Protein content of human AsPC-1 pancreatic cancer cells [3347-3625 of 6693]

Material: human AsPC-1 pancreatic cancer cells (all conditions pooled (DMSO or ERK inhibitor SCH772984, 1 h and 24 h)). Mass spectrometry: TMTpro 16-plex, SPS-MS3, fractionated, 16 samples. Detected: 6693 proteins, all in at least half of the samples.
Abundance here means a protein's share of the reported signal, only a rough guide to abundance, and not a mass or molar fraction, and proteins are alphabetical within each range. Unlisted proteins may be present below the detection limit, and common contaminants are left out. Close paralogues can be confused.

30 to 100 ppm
- ABCG2
- ABHD16A
- APOE
- ATP5F1D
- ATR
- BTF3L4
- CCDC93
- CCNH
- CDC27
- CDS2
- CEP131
- CHMP7
- CHTF18
- COQ9
- CPD
- CREBBP
- DOHH
- EIF1AD
- ERI1
- FXR2
- GGT1/GGT3P/GGT2P
- GOSR1
- GPAT3
- GPATCH8
- GPR107
- HDAC9
- IGFBP3
- INTS7
- JMJD6
- KALRN
- KIF3A
- KMT2A
- LAMTOR2
- LSM8
- LZTFL1
- METTL1
- MON2
- MPZL1
- MRPL27
- MRPL43
- MRPL45
- MSTO1
- MTMR6
- NAA40
- NCOA2
- NDUFA12
- NDUFA13
- NDUFA6
- NDUFB7
- NFXL1
- NGDN
- NOP9
- NUDT9
- PCF11
- PDCL3
- PDLIM2
- PEX1
- PEX16
- PIGX
- PLEKHF2
- POLR3A
- PPHLN1
- RAB11FIP5
- RAB6D/RAB6C
- RARS2
- RB1CC1
- RMDN3
- RPRD1A
- S100A2
- SCAMP4
- SEC11A
- SERINC1
- SERPINB8
- SIGMAR1
- SMARCC1
- SMURF1
- SNRPD1
- SPC24
- SSNA1
- TAF6
- TMED4
- TMEM165
- TPRKB
- UBE2Z
- UTP25
- VPS33B
- WIPF2

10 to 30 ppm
- ABCB8
- ACSL1
- ACYP1
- ADA
- AFF4
- AGPAT2
- AKT1
- ALDH4A1
- ANKZF1
- AP1S1
- ARHGEF18
- ARMC8
- ATP2C1
- ATP5ME
- B3GNT3
- BAG5
- BUD23
- CAMSAP2
- CEMIP2
- CEP55
- CERS2
- CLEC3B
- CLPB
- CNNM4
- CNOT10
- CNOT2
- CNPY3
- COG6
- COMMD6
- CPSF4
- CSNK1G2
- DCTN3
- DDB2
- DENND10/DENND10P1
- DLGAP4
- DNAAF10
- DNAJB6
- DUSP23
- EGLN1
- ENTPD5
- FNTB
- FOSL1
- FTO
- GCFC2
- GLA
- GMPPB
- GNAI1
- GOPC
- GPAA1
- GPALPP1
- GPD1L
- GPR89B/GPR89A
- GPX1
- GRK2
- GTF2E2
- GTF3C3
- GULP1
- HACD2
- HARS2
- HDAC3
- HERC2
- HLCS
- HMGN4
- HSPA12A
- IAH1
- IBA57
- IKBKB
- IRAK1
- IRF3
- JUND
- KAT8
- KIFBP
- KIFC1
- KIRREL1
- L2HGDH
- L3HYPDH
- LANCL1
- LARP4
- LEMD2
- LEO1
- LRRFIP2
- LSM7
- LYRM1
- MADD
- MAIP1
- MAN2C1
- MAPKAPK3
- MBD2
- MCCC1
- MED1
- MED12
- MIB1
- MICAL1
- MICALL1
- MICOS13
- MINDY3
- MOCS3
- MPHOSPH8
- MROH1
- MRPL13
- MRPL42
- MRPS7
- MSRA
- MTMR14
- MVB12A
- NACC1
- NBEAL2
- NCDN
- NDUFS6
- NEDD1
- NOB1
- NOL10
- NPEPL1
- NR2F1
- NUDT19
- NUP35
- OCLN
- ORMDL3
- PALLD
- PDIA5
- PDZD11
- PEG10
- PFDN1
- PHC3
- PLP2
- PNO1
- POLD2
- POLR2I
- PPIL2
- PSMD10
- PSMG1
- PTPRF
- PTPRK
- PUM2
- QPRT
- QTRT1
- RABGGTB
- RALGAPA2
- RBBP5
- RBM33
- RBM5
- RBM6
- RELCH
- RFT1
- RIGI
- RIMOC1
- RPF2
- SAP30BP
- SCAMP2
- SDAD1
- SELENOI
- SHCBP1
- SIRPA
- SLAIN2
- SLC4A2
- SNAP29
- SNX27
- SOAT1
- SPCS3
- SRFBP1
- SUGP2
- SYNE1
- SYVN1
- SZRD1
- TBC1D17
- THEM6
- THUMPD3
- TMCO1
- TMEM126A
- TNFRSF21
- TOR1B
- TRA2A
- TRAPPC11
- TRIM26
- TRIP4
- TRMT61B
- TTC27
- TTK
- TUBB6
- TUSC1
- UFSP2
- USE1
- VAMP7
- WDR37
- WDR5
- WDR55
- WDR82
- WIPI2
- YEATS4
- ZNF451
- ZNF687
- ZZEF1